== HSP70, Heat shock 70 kDa protein, Gallus gallus ==

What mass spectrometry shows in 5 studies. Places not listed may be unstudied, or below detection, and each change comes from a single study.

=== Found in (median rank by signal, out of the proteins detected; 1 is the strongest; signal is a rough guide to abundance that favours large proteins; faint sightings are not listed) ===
chondrogenic micromass culture	#42 of 5900 (1 study)
embryonic fibroblasts	#29 of 2300 (1 study)
breast muscle	#49 of 1300 (1 study)
skeletal muscle	#91 of 1000 (1 study)
DT40 cells	#1500 of 6100 (1 study)

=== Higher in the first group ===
day 15 vs day 1 of chondrogenic culture, in chondrogenic micromass cultures from chicken embryonic limb bud chondroprogenitor cells: 1.8x (n=3)